**ATP-binding cassette protein, putative (Tc00.1047053509105.130), Trypanosoma cruzi**

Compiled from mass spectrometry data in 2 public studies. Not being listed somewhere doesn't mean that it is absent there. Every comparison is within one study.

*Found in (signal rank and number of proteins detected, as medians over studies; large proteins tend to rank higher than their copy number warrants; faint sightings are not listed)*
* cultured cells; rank 910 of 1900 (1 study)
* amastigotes; rank 1500 of 4700 (1 study)
* cultured cells; rank 990 of 1900 (1 study)
* epimastigotes; rank 2100 of 7500 (1 study)
* trypomastigotes; rank 1700 of 3400 (1 study)